Title: Proteome of human HEK293T cells with an NDUFS2 knockout

NDUFS2 is a core subunit of the ubiquinone-binding module of mitochondrial complex I. A CRISPR/Cas9 knockout clone of HEK293T cells was compared with the parental line. The cells were cultured in high-glucose medium with uridine so that respiration-deficient cells could grow. Mutations in NDUFS2 cause complex I deficiency in patients.

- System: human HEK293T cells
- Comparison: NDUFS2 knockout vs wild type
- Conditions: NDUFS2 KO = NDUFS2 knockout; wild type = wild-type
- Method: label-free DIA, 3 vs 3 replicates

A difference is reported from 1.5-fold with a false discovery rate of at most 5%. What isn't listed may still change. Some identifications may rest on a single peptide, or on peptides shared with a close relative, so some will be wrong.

Of 6107 proteins tested, 67 were higher and 158 lower in “NDUFS2 KO” than in “wild type”.

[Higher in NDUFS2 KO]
RAB27A (Ras-related protein Rab-27A): 6.5x, 2/2 agree; ANXA1 (Annexin A1): 5.3x, 3/3 agree; HMOX1 (Heme oxygenase 1): 4.4x, 3/3 agree; ALAS1 (5-aminolevulinate synthase, non-specific, mitochondrial): 3.2x, 3/3 agree; PCK2 (Phosphoenolpyruvate carboxykinase [GTP], mitochondrial): 3.1x, 3/3 agree; EIF4EBP1 (Eukaryotic translation initiation factor 4E-binding protein 1): 3.1x, 3/3 agree; CALM1/CALM2/CALM3 (Calmodulin-1): 2.6x, 3/3 agree; CDC42EP1 (Cdc42 effector protein 1): 2.5x, 3/3 agree; TMBIM6 (Bax inhibitor 1): 2.4x, 3/3 agree; DNLZ (DNL-type zinc finger protein): 2.3x, 3/3 agree; SLC7A5 (Large neutral amino acids transporter small subunit 1): 2.1x, 3/3 agree; CUTA (Protein CutA): 2.1x, 3/3 agree; DNM3 (Dynamin-3): 2.1x, 2/2 agree; ATP5PF (ATP synthase peripheral stalk subunit F6, mitochondrial): 2.1x, 3/3 agree; PSAT1 (Phosphoserine aminotransferase): 2x, 3/3 agree.
SLC3A2 (Amino acid transporter heavy chain SLC3A2): 2x, 3/3 agree; ASNS (Asparagine synthetase [glutamine-hydrolyzing]): 2x, 3/3 agree; ASMTL (Probable bifunctional dTTP/UTP pyrophosphatase/methyltransferase protein): 2x, 3/3 agree; BCAT1 (Branched-chain-amino-acid aminotransferase, cytosolic): 2x, 3/3 agree; CTH (Cystathionine gamma-lyase): 1.9x, 3/3 agree; URM1 (Ubiquitin-related modifier 1): 1.9x, 3/3 agree; EIF4A2 (Eukaryotic initiation factor 4A-II): 1.9x, 3/3 agree; COX5A (Cytochrome c oxidase subunit 5A, mitochondrial): 1.9x, 3/3 agree; TMEM177 (Transmembrane protein 177): 1.8x, 2/2 agree; DBI (Acyl-CoA-binding protein): 1.8x, 3/3 agree; LAMTOR5 (Ragulator complex protein LAMTOR5): 1.8x, 3/3 agree; PNKD (Probable thioesterase PNKD): 1.8x, 3/3 agree; SF3B5 (Splicing factor 3B subunit 5): 1.8x, 3/3 agree; NDRG1 (Protein NDRG1): 1.7x, 3/3 agree; SMTN (Smoothelin): 1.7x, 3/3 agree.
RANGRF (Ran guanine nucleotide release factor): 1.7x, 3/3 agree; ALDH1L2 (Mitochondrial 10-formyltetrahydrofolate dehydrogenase): 1.7x, 3/3 agree; COX6B1 (Cytochrome c oxidase subunit 6B1): 1.7x, 3/3 agree; KIF2C (Kinesin-like protein KIF2C): 1.7x, 3/3 agree; GOLIM4 (Golgi integral membrane protein 4): 1.7x, 3/3 agree; ACY1 (Aminoacylase-1): 1.7x, 3/3 agree; MINDY3 (Ubiquitin carboxyl-terminal hydrolase MINDY-3): 1.7x, 3/3 agree; ECHDC1 (Ethylmalonyl-CoA decarboxylase): 1.7x, 3/3 agree; GPCPD1 (Glycerophosphocholine phosphodiesterase GPCPD1): 1.6x, 3/3 agree; PARL (Presenilin-associated rhomboid-like protein, mitochondrial): 1.6x, 3/3 agree; CCNB1 (G2/mitotic-specific cyclin-B1): 1.6x, 3/3 agree; SNAPC4 (snRNA-activating protein complex subunit 4): 1.6x, 3/3 agree; S100A11 (Protein S100-A11): 1.6x, 3/3 agree; TUBE1 (Tubulin epsilon chain): 1.6x, 3/3 agree; OTUD5 (OTU domain-containing protein 5): 1.6x, 3/3 agree.
CIAO2B (Cytosolic iron-sulfur assembly component 2B): 1.6x, 3/3 agree; TP53 (Cellular tumor antigen p53): 1.6x, 3/3 agree; MTPN (Myotrophin): 1.6x, 3/3 agree; UBE2M (NEDD8-conjugating enzyme Ubc12): 1.6x, 3/3 agree; MT-CO1 (Cytochrome c oxidase subunit 1): 1.6x, 3/3 agree; SHMT2 (Serine hydroxymethyltransferase, mitochondrial): 1.6x, 3/3 agree; SELENOF (Selenoprotein F): 1.6x, 2/2 agree; CSRP2 (Cysteine and glycine-rich protein 2): 1.6x, 3/3 agree; CNRIP1 (CB1 cannabinoid receptor-interacting protein 1): 1.5x, 3/3 agree; GPX4 (Phospholipid hydroperoxide glutathione peroxidase GPX4): 1.5x, 3/3 agree; BANF1 (Barrier-to-autointegration factor): 1.5x, 3/3 agree; MFN2 (Mitofusin-2): 1.5x, 3/3 agree; SEC11C (Signal peptidase complex catalytic subunit SEC11C): 1.5x, 3/3 agree; RNF168 (E3 ubiquitin-protein ligase RNF168): 1.5x, 3/3 agree; RABL6 (Rab-like protein 6): 1.5x, 3/3 agree.
SELENOH (Selenoprotein H): 1.5x, 3/3 agree; SARS2 (Serine--tRNA ligase, mitochondrial): 1.5x, 3/3 agree; NEXN (Nexilin): 1.5x, 3/3 agree; KIF18B (Kinesin-like protein KIF18B): 1.5x, 3/3 agree; UBE2S (Ubiquitin-conjugating enzyme E2 S): 1.5x, 3/3 agree; MT-CO2 (Cytochrome c oxidase subunit 2): 1.5x, 3/3 agree; TMEM165 (Putative divalent cation/proton antiporter TMEM165): 1.5x, 3/3 agree.

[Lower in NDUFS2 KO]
NDUFS8 (NADH dehydrogenase [ubiquinone] iron-sulfur protein 8, mitochondrial): 20x, 2/2 agree; NDUFS3 (NADH dehydrogenase [ubiquinone] iron-sulfur protein 3, mitochondrial): 7.5x, 3/3 agree; NDUFA5 (NADH dehydrogenase [ubiquinone] 1 alpha subcomplex subunit 5): 7.2x, 3/3 agree; HSPB1 (Heat shock protein beta-1): 6.4x, 3/3 agree; NDUFS7 (NADH dehydrogenase [ubiquinone] iron-sulfur protein 7, mitochondrial): 4.7x, 3/3 agree; NDUFA2 (NADH dehydrogenase [ubiquinone] 1 alpha subcomplex subunit 2): 4.5x, 3/3 agree; NDUFS6 (NADH dehydrogenase [ubiquinone] iron-sulfur protein 6, mitochondrial): 3.9x, 3/3 agree; NDUFV1 (NADH dehydrogenase [ubiquinone] flavoprotein 1, mitochondrial): 3.5x, 3/3 agree; NDUFS1 (NADH-ubiquinone oxidoreductase 75 kDa subunit, mitochondrial): 3.5x, 3/3 agree; NDUFA13 (NADH dehydrogenase [ubiquinone] 1 alpha subcomplex subunit 13): 3.5x, 3/3 agree; NDUFV2 (NADH dehydrogenase [ubiquinone] flavoprotein 2, mitochondrial): 3.4x, 3/3 agree; NDUFA10 (NADH dehydrogenase [ubiquinone] 1 alpha subcomplex subunit 10, mitochondrial): 3.1x, 3/3 agree; BRD3 (Bromodomain-containing protein 3): 2.9x, 3/3 agree; ARG1 (Arginase-1): 2.8x, 2/2 agree; ATRX (Transcriptional regulator ATRX): 2.8x, 3/3 agree; SRGAP3 (SLIT-ROBO Rho GTPase-activating protein 3): 2.7x, 2/2 agree; NDUFC2 (NADH dehydrogenase [ubiquinone] 1 subunit C2): 2.7x, 3/3 agree; SLC2A10 (Solute carrier family 2, facilitated glucose transporter member 10): 2.7x, 2/2 agree; NDUFA9 (NADH dehydrogenase [ubiquinone] 1 alpha subcomplex subunit 9, mitochondrial): 2.7x, 3/3 agree; SULT1A1 (Sulfotransferase 1A1): 2.6x, 3/3 agree.
NME4 (Nucleoside diphosphate kinase, mitochondrial): 2.5x, 3/3 agree; QPRT (Nicotinate-nucleotide pyrophosphorylase [carboxylating]): 2.5x, 3/3 agree; NDUFB8 (NADH dehydrogenase [ubiquinone] 1 beta subcomplex subunit 8, mitochondrial): 2.4x, 3/3 agree; GCA (Grancalcin): 2.4x, 3/3 agree; SLC27A2 (Long-chain fatty acid transport protein 2): 2.4x, 2/2 agree; MOB3A (MOB kinase activator 3A): 2.3x, 2/2 agree; POU3F2 (POU domain, class 3, transcription factor 2): 2.3x, 2/2 agree; TOMM7 (Mitochondrial import receptor subunit TOM7 homolog): 2.3x, 3/3 agree; INA (Alpha-internexin): 2.2x, 3/3 agree; MTARC2 (Mitochondrial amidoxime reducing component 2): 2.2x, 3/3 agree; KCTD12 (BTB/POZ domain-containing protein KCTD12): 2.2x, 3/3 agree; AMOT (Angiomotin): 2.2x, 3/3 agree; AKT3 (RAC-gamma serine/threonine-protein kinase): 2.2x, 3/3 agree; NDUFB9 (NADH dehydrogenase [ubiquinone] 1 beta subcomplex subunit 9): 2.1x, 3/3 agree; TARS3 (Threonine--tRNA ligase 2, cytoplasmic): 2.1x, 3/3 agree; TCEAL4 (Transcription elongation factor A protein-like 4): 2.1x, 3/3 agree; NDUFA12 (NADH dehydrogenase [ubiquinone] 1 alpha subcomplex subunit 12): 2.1x, 3/3 agree; CA8 (Carbonic anhydrase-related protein): 2.1x, 3/3 agree; NDUFB7 (NADH dehydrogenase [ubiquinone] 1 beta subcomplex subunit 7): 2x, 3/3 agree; NEO1 (Neogenin): 2x, 2/2 agree.
NCOA1 (Nuclear receptor coactivator 1): 2x, 2/2 agree; MZT2B (Mitotic-spindle organizing protein 2B): 2x, 3/3 agree; TMEM164 (Transmembrane protein 164): 2x, 3/3 agree; DOP1A (Protein DOP1A): 2x, 2/2 agree; MSH6 (DNA mismatch repair protein Msh6): 2x, 3/3 agree; PACC1 (Proton-activated chloride channel): 2x, 3/3 agree; FADS1 (Acyl-CoA (8-3)-desaturase): 1.9x, 3/3 agree; SEPTIN6 (Septin-6): 1.9x, 3/3 agree; IRS4 (Insulin receptor substrate 4): 1.9x, 3/3 agree; MT-ND5 (NADH-ubiquinone oxidoreductase chain 5): 1.9x, 2/2 agree; NDUFV3 (NADH dehydrogenase [ubiquinone] flavoprotein 3, mitochondrial): 1.9x, 3/3 agree; ALG13 (UDP-N-acetylglucosamine transferase subunit ALG13): 1.9x, 3/3 agree; SPR (Sepiapterin reductase): 1.9x, 3/3 agree; NENF (Neudesin): 1.9x, 3/3 agree; NDUFA6 (NADH dehydrogenase [ubiquinone] 1 alpha subcomplex subunit 6): 1.8x, 3/3 agree; RAP2C (Ras-related protein Rap-2c): 1.8x, 3/3 agree; HSD17B7 (3-keto-steroid reductase/17-beta-hydroxysteroid dehydrogenase 7): 1.8x, 3/3 agree; GPRASP2 (G-protein coupled receptor-associated sorting protein 2): 1.8x, 3/3 agree; CDK13 (Cyclin-dependent kinase 13): 1.8x, 3/3 agree; MAP1A (Microtubule-associated protein 1A): 1.8x, 3/3 agree.
HLA-B (HLA class I histocompatibility antigen, B alpha chain): 1.8x, 3/3 agree; ARMCX3 (Armadillo repeat-containing X-linked protein 3): 1.8x, 3/3 agree; CMC4 (Cx9C motif-containing protein 4): 1.8x, 3/3 agree; IDH2 (Isocitrate dehydrogenase [NADP], mitochondrial): 1.8x, 3/3 agree; MGARP (Protein MGARP): 1.8x, 2/2 agree; NDUFAF4 (NADH dehydrogenase [ubiquinone] 1 alpha subcomplex assembly factor 4): 1.8x, 3/3 agree; CNTN1 (Contactin-1): 1.8x, 3/3 agree; VPS41 (Vacuolar protein sorting-associated protein 41 homolog): 1.7x, 3/3 agree; TARBP1 (tRNA (guanosine(18)-2'-O)-methyltransferase TARBP1): 1.7x, 3/3 agree; ATP5IF1 (ATPase inhibitor, mitochondrial): 1.7x, 3/3 agree; CHLSN (Protein cholesin): 1.7x, 3/3 agree; SCAF1 (Splicing factor, arginine/serine-rich 19): 1.7x, 3/3 agree; SCD5 (Stearoyl-CoA desaturase 5): 1.7x, 3/3 agree; POMP (Proteasome maturation protein): 1.7x, 3/3 agree; ATAD2 (ATPase family AAA domain-containing protein 2): 1.7x, 3/3 agree; MLLT11 (Protein AF1q): 1.7x, 3/3 agree; PTBP2 (Polypyrimidine tract-binding protein 2): 1.7x, 3/3 agree; ANKMY2 (Ankyrin repeat and MYND domain-containing protein 2): 1.7x, 3/3 agree; PPP1R14B (Protein phosphatase 1 regulatory subunit 14B): 1.7x, 3/3 agree; CLTA (Clathrin light chain A): 1.7x, 3/3 agree.
SLC1A3 (Excitatory amino acid transporter 1): 1.7x, 3/3 agree; UNC93B1 (Protein unc-93 homolog B1): 1.7x, 2/2 agree; TAP1 (Antigen peptide transporter 1): 1.7x, 2/2 agree; DLD (Dihydrolipoyl dehydrogenase, mitochondrial): 1.7x, 3/3 agree; Mgu (Uroporphyrinogen-III synthase): 1.6x, 3/3 agree; FKBP9 (Peptidyl-prolyl cis-trans isomerase FKBP9): 1.6x, 3/3 agree; ISYNA1 (Inositol-3-phosphate synthase 1): 1.6x, 3/3 agree; CLTCL1 (Clathrin heavy chain 2): 1.6x, 3/3 agree; KGD4 (Alpha-ketoglutarate dehydrogenase component 4): 1.6x, 3/3 agree; EDARADD (Ectodysplasin-A receptor-associated adapter protein): 1.6x, 3/3 agree; MARK1 (Serine/threonine-protein kinase MARK1): 1.6x, 3/3 agree; NT5DC2 (5'-nucleotidase domain-containing protein 2): 1.6x, 3/3 agree; DHX32 (Putative pre-mRNA-splicing factor ATP-dependent RNA helicase DHX32): 1.6x, 3/3 agree; RALGAPA2 (Ral GTPase-activating protein subunit alpha-2): 1.6x, 3/3 agree; FKBP14 (Peptidyl-prolyl cis-trans isomerase FKBP14): 1.6x, 3/3 agree; CLGN (Calmegin): 1.6x, 3/3 agree; AASS (Alpha-aminoadipic semialdehyde synthase, mitochondrial): 1.6x, 3/3 agree; TTYH3 (Protein tweety homolog 3): 1.6x, 3/3 agree; UBL4A (Ubiquitin-like protein 4A): 1.6x, 3/3 agree; CLTC (Clathrin heavy chain 1): 1.6x, 3/3 agree.
LRCH2 (Leucine-rich repeat and calponin homology domain-containing protein 2): 1.6x, 3/3 agree; CHML (Rab proteins geranylgeranyltransferase component A 2): 1.6x, 3/3 agree; VAMP2 (Vesicle-associated membrane protein 2): 1.6x, 3/3 agree; NDUFA8 (NADH dehydrogenase [ubiquinone] 1 alpha subcomplex subunit 8): 1.6x, 3/3 agree; NUCKS1 (Nuclear ubiquitous casein and cyclin-dependent kinase substrate 1): 1.6x, 3/3 agree; H1-0 (Histone H1.0): 1.6x, 3/3 agree; TSPAN13 (Tetraspanin-13): 1.6x, 3/3 agree; ALG11 (GDP-Man:Man(3)GlcNAc(2)-PP-Dol alpha-1,2-mannosyltransferase): 1.6x, 2/2 agree; DCTN3 (Dynactin subunit 3): 1.6x, 3/3 agree; BET1 (BET1 homolog): 1.6x, 3/3 agree; ITGA6 (Integrin alpha-6): 1.6x, 3/3 agree; MRFAP1 (MORF4 family-associated protein 1): 1.6x, 3/3 agree; NEFM (Neurofilament medium polypeptide): 1.6x, 3/3 agree; RNASEL (2-5A-dependent ribonuclease): 1.6x, 3/3 agree; CEP170 (Centrosomal protein of 170 kDa): 1.6x, 3/3 agree; PGRMC1 (Membrane-associated progesterone receptor component 1): 1.6x, 3/3 agree; ASAP2 (Arf-GAP with SH3 domain, ANK repeat and PH domain-containing protein 2): 1.6x, 3/3 agree; OCRL (Inositol polyphosphate 5-phosphatase OCRL): 1.6x, 3/3 agree; TMED3 (Transmembrane emp24 domain-containing protein 3): 1.6x, 3/3 agree; EPHB4 (Ephrin type-B receptor 4): 1.6x, 3/3 agree.
PIR (Pirin): 1.6x, 3/3 agree; STRIP2 (Striatin-interacting protein 2): 1.6x, 3/3 agree; JPT2 (Jupiter microtubule associated homolog 2): 1.6x, 3/3 agree; C6orf89 (Bombesin receptor-activated protein C6orf89): 1.6x, 3/3 agree; ETNK1 (Ethanolamine kinase 1): 1.5x, 3/3 agree; MYO9A (Unconventional myosin-IXa): 1.5x, 3/3 agree; EHHADH (Peroxisomal bifunctional enzyme): 1.5x, 3/3 agree; FAM171A2 (Protein FAM171A2): 1.5x, 3/3 agree; ATP6AP2 (Renin receptor): 1.5x, 3/3 agree; TMA7 (Translation machinery-associated protein 7): 1.5x, 3/3 agree; ALG12 (Dol-P-Man:Man(7)GlcNAc(2)-PP-Dol alpha-1,6-mannosyltransferase): 1.5x, 2/2 agree; MTARC1 (Mitochondrial amidoxime-reducing component 1): 1.5x, 3/3 agree; PI4K2B (Phosphatidylinositol 4-kinase type 2-beta): 1.5x, 2/2 agree; DPYSL5 (Dihydropyrimidinase-related protein 5): 1.5x, 3/3 agree; STARD3NL (STARD3 N-terminal-like protein): 1.5x, 2/2 agree; SUMF2 (Inactive C-alpha-formylglycine-generating enzyme 2): 1.5x, 3/3 agree; SORT1 (Sortilin): 1.5x, 3/3 agree; CRTC3 (CREB-regulated transcription coactivator 3): 1.5x, 3/3 agree; RAB29 (Ras-related protein Rab-7L1): 1.5x, 3/3 agree; BLVRA (Biliverdin reductase A): 1.5x, 3/3 agree.
BCL2L12 (Bcl-2-like protein 12): 1.5x, 3/3 agree; GLCCI1 (Glucocorticoid-induced transcript 1 protein): 1.5x, 3/3 agree; TRIO (Triple functional domain protein): 1.5x, 3/3 agree; SLAIN1 (SLAIN motif-containing protein 1): 1.5x, 2/2 agree; CGNL1 (Cingulin-like protein 1): 1.5x, 2/2 agree; FSCN1 (Fascin): 1.5x, 3/3 agree; CRAT (Carnitine O-acetyltransferase): 1.5x, 3/3 agree; SEPTIN3 (Neuronal-specific septin-3): 1.5x, 3/3 agree; ERG28 (Ergosterol biosynthetic protein 28 homolog): 1.5x, 3/3 agree; SRPRA (Signal recognition particle receptor subunit alpha): 1.5x, 3/3 agree; RABIF (Guanine nucleotide exchange factor MSS4): 1.5x, 3/3 agree; GPC4 (Glypican-4): 1.5x, 3/3 agree; KDELR3 (ER lumen protein-retaining receptor 3): 1.5x, 2/2 agree; TST (Thiosulfate sulfurtransferase): 1.5x, 3/3 agree.

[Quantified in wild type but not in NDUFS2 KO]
NDUFS2 (NADH dehydrogenase [ubiquinone] iron-sulfur protein 2, mitochondrial): 3/3 replicates; MT-ND1 (NADH-ubiquinone oxidoreductase chain 1): 3/3 replicates; NDUFS4 (NADH dehydrogenase [ubiquinone] iron-sulfur protein 4, mitochondrial): 3/3 replicates; ARL8A (ADP-ribosylation factor-like protein 8A): 3/3 replicates.

Subunits throughout complex I fall. The neighbouring Q-module subunits NDUFS8, NDUFS3 and NDUFS7 are among the largest drops, and MT-ND1 and NDUFS4 are not detected in the knockout. Among the increases, ASNS, PSAT1, SLC7A5, SLC3A2, CTH and EIF4EBP1 are typical targets of the amino-acid and integrated stress response, which often accompanies respiratory chain defects. HMOX1 and ALAS1, which are linked to haem turnover, also rise.